**DDX19B – RNA helicase, Bos taurus [F1MUT6]**

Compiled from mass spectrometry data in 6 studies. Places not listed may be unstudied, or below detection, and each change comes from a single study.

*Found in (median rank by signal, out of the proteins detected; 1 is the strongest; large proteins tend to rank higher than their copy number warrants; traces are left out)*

- MDBK cells (Bos taurus with Caprine alphaherpesvirus 1)	no. 700 of 3100 (1 study)
- MDBK cells	no. 730 of 3100 (1 study)
- myoblasts	no. 1000 of 4800 (1 study)
- peripheral blood lymphocytes	no. 640 of 1900 (1 study)
- blastocyst	no. 1300 of 2300 (1 study)
- kidney	no. 2400 of 5200 (1 study)

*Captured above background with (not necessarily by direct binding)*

- anti-alpha4s pull-down vs OX8 control antibody pull-down — immunoprecipitates from bovine testis — 12-fold (n=4)